**Rattus norvegicus Gle1 GLE1 RNA export mediator [A0A8I6A4N4]**

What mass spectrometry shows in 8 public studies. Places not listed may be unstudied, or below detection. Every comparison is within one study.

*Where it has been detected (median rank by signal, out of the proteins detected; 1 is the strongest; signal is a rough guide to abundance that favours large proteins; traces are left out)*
INS-1E cells — rank 450 of 10000 (1 study)
PC12 cells — rank 920 of 3900 (1 study)
heart primordium — rank 3000 of 7200 (1 study)
R28 cells — rank 2500 of 4200 (1 study)
primitive heart tube — rank 3300 of 7100 (1 study)
neurointermediate lobe of pituitary — rank 4900 of 7400 (2 studies, 4800 to 5000)

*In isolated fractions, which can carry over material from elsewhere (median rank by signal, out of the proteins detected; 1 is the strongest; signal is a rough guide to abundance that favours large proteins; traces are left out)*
INS-1E cells, nucleus — rank 69 of 9300 (1 study)
INS-1E cells, cytoplasm — rank 440 of 6800 (1 study)
INS-1E cells, membranes — rank 1300 of 9300 (1 study)
liver, microsomes — rank 1200 of 5400 (1 study)

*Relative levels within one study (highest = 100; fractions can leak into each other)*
fractions of INS-1E cells: nucleus 100, cytoplasm 17, whole 12, membranes 3

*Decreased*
membrane-enriched fraction of rat L6 myoblast cell line differentiated into myotubes | 7-day myotubes vs undifferentiated myoblasts | 1.3x (n=3)

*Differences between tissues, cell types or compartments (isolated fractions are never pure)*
Rattus norvegicus INS-1E cells | membrane fraction vs total lysate | 4.4x lower (n=3)
Rattus norvegicus INS-1E cells | nucleus vs total lysate | 8.1x higher (n=3)